# CPR6, Peptidyl-prolyl cis-trans isomerase CPR6 in Saccharomyces cerevisiae [P53691]

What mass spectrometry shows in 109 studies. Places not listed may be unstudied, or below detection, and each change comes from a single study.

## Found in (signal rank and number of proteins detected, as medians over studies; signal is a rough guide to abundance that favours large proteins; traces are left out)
  cultured cells [rank 330 of 2800 (96 studies, middle half 240 to 380)]
  colonies [rank 420 of 2500 (1 study)]
  meiotic cells [rank 450 of 2600 (1 study)]
  yeast bread (Triticum aestivum with Saccharomyces cerevisiae) [rank 790 of 1400 (1 study)]

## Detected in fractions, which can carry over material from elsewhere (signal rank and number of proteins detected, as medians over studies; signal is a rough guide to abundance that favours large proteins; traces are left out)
  cultured cells, cytosol [rank 280 of 2600 (1 study)]
  cultured cells, nucleus [rank 360 of 3300 (1 study)]
  cultured cells, 78,000 g pellet [rank 360 of 2800 (1 study)]
  cultured cells, soluble fraction [rank 360 of 2700 (3 studies, 330 to 370)]
  cultured cells, insoluble fraction [rank 440 of 3000 (2 studies, 420 to 460)]
  cultured cells, crude membranes [rank 520 of 3500 (1 study)]
  cultured cells, 24,000 g pellet [rank 560 of 3400 (1 study)]
  cultured cells, 12,000 g pellet [rank 680 of 3600 (1 study)]
  cultured cells, chromatin [rank 770 of 4300 (2 studies, 540 to 990)]
  cultured cells, mitochondria [rank 740 of 3300 (2 studies, 720 to 760)]
  cultured cells, 1,000 g pellet [rank 810 of 3900 (1 study)]
  cultured cells, 3,000 g pellet [rank 860 of 3900 (1 study)]
  cultured cells, 6,000 g pellet [rank 910 of 4000 (1 study)]

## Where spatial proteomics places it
  cytosol [yeast cells]

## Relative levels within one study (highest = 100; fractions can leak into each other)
  fractions of cultured cells: whole 100, crude membranes 47, ER membranes, Rtn1 immunoisolation 9, carbonate-washed membranes 6
  fractions of cultured cells: cytosol 100, 78,000 g pellet 47, 24,000 g pellet 34, 1,000 g pellet 34, down to 6,000 g pellet 27

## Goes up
  tunicamycin (4 h) vs untreated [wild-type Saccharomyces cerevisiae cells grown in SCD medium]: 1.5x (n=4)
  rpn4 deletion vs wild type, both untreated [wild-type Saccharomyces cerevisiae cells grown in SCD medium]: 2.2x (n=4)
  37 °C for 30 min vs 25 °C [Saccharomyces cerevisiae cultures (total lysate)]: 2.4x (n=3)
  42 °C for 30 min vs 25 °C [Saccharomyces cerevisiae cultures (total lysate)]: 2.3x (n=3)
  37 °C for 30 min vs 25 °C [soluble fraction of Saccharomyces cerevisiae cultures]: 2.9x (n=6)
  42 °C for 30 min vs 25 °C [soluble fraction of Saccharomyces cerevisiae cultures]: 3.2x (n=6); this study has 2 more such comparisons
  heat stress 37 °C for 30 min vs 25 °C, both with bortezomib [Saccharomyces cerevisiae cells in culture, treated with bortezomib]: 2.3x (n=3)
  heat stress 42 °C for 30 min vs 25 °C, both with bortezomib [Saccharomyces cerevisiae cells in culture, treated with bortezomib]: 2.4x (n=3)
  Zeocin vs untreated, in wild-type cells [chromatin fraction of alpha-factor G1-arrested Saccharomyces cerevisiae cells]: 1.3x (n=3)
  42 °C for 60 min vs 25 °C, wild type [Saccharomyces cerevisiae cells]: 2.8x (n=3)
  37 °C for 60 min vs 25 °C, wild type [Saccharomyces cerevisiae cells]: 2.3x (n=3)
  41°C for 4 h vs 25°C, in wild-type [Saccharomyces cerevisiae BY4741 cells grown in YPD]: 5.7x (n=3)
  heat stress (39 C) vs unstressed [formaldehyde cross-linked total lysate (low-speed clarified) of Saccharomyces cerevisiae cells expressing Myc-tagged Tpk3]: 3.2x (n=3)
  heat stress (39 C) vs unstressed, supernatant fraction [high-speed sedimentation fractions of cross-linked lysate of Saccharomyces cerevisiae cells expressing Myc-tagged Tpk3]: 3.6x (n=3)
  desiccated and rehydrated soluble fraction vs total lysate [clarified lysate of Saccharomyces cerevisiae BY4742 cells from log-phase culture]: 1.5x (n=3)
  8 mM DTT (2 h) vs untreated [whole-cell homogenate of Saccharomyces cerevisiae (strain SSY122) cells grown in SCD medium]: 1.7x (n=3)
  prior heat shock vs no heat shock, 1 h glucose starvation [haploid Saccharomyces cerevisiae cells grown in SCD medium]: 2.9x (n=4)
  prior heat shock vs no heat shock, 20 h glucose starvation [haploid Saccharomyces cerevisiae cells grown in SCD medium]: 2.7x (n=4)
  prior heat shock vs no heat shock, 1 h glucose starvation with antimycin A [haploid Saccharomyces cerevisiae cells grown in SCD medium]: 2.6x (n=4)
  prior heat shock vs no heat shock, 20 h glucose starvation with antimycin A [haploid Saccharomyces cerevisiae cells grown in SCD medium]: 2.9x (n=4)
  37 °C vs 23 °C in wild type [mitochondria isolated from Saccharomyces cerevisiae YPH499 cells]: 3.1x (n=4)

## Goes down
  nitrogen limitation (C/N 30) vs carbon limitation [Saccharomyces cerevisiae chemostat cultures at dilution rate 0.2 per hour]: 1.9x (n=2)
  nitrogen limitation (C/N 50) vs carbon limitation [Saccharomyces cerevisiae chemostat cultures at dilution rate 0.2 per hour]: 1.9x (n=2)
  nitrogen limitation (C/N 115) vs carbon limitation [Saccharomyces cerevisiae chemostat cultures at dilution rate 0.2 per hour]: 2.5x (n=2)
  Hsf1 depletion with Msn2/Msn4 deletion vs wild type, at 37 °C for 60 min [Saccharomyces cerevisiae cells]: 2.5x (n=2)
  Hsf1 depletion with Msn2/Msn4 deletion vs wild type, at 42 °C for 60 min [Saccharomyces cerevisiae cells]: 2.5x (n=3)
  Hsf1 depletion with Msn2/Msn4 deletion vs control strain, at 37 °C for 30 min [Saccharomyces cerevisiae anchor-away strain cells]: 2.8x (n=3)
  Hsf1 depletion with Msn2/Msn4 deletion vs control strain, at 42 °C for 30 min [Saccharomyces cerevisiae anchor-away strain cells]: 2.1x (n=3)

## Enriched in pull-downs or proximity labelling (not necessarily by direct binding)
  GFP-Sgt1 pull-down vs GFP alone, at 30 °C [anti-GFP pull-downs from Saccharomyces cerevisiae cells expressing GFP or GFP-Sgt1]: 2.2x (n=4)
  GFP-Sgt1 pull-down vs GFP alone, after heat shock at 42 °C for 30 min [anti-GFP pull-downs from Saccharomyces cerevisiae cells expressing GFP or GFP-Sgt1]: 5x (n=4)
  His-Hsc82 pull-down vs untagged strain pull-down [cobalt-affinity pull-downs from UV-irradiated Saccharomyces cerevisiae W303 cells]: quantified only in His-Hsc82 WT (n=3)
  His-Hsp90-Bpa pull-down vs untagged strain pull-down [cobalt-affinity pull-downs from UV-irradiated Saccharomyces cerevisiae W303 cells]: quantified only in Hsp90-Bpa (n=3)
  Mcm4-GFP pull-down vs untagged control, both untreated [GFP-trap pull-downs from Saccharomyces cerevisiae W303 cells]: 2.7x (n=4)
  Pwp2-GFP pull-down vs GFP alone, both with empty vector [GFP-Trap pull-downs from baker's yeast cells]: 2x (n=4)

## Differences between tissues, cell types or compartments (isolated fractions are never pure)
  pellet vs supernatant fraction, unstressed [high-speed sedimentation fractions of cross-linked lysate of Saccharomyces cerevisiae cells expressing Myc-tagged Tpk3]: 14x lower (n=3)
  Elo3-isolated ER membranes vs whole cell lysate [Saccharomyces cerevisiae cells expressing Elo3 bait grown in SCD complete medium]: 15x lower (n=3)
  Rtn1-isolated ER membranes vs whole cell lysate [Saccharomyces cerevisiae cells expressing Rtn1 bait grown in SCD complete medium]: 9.2x lower (n=3)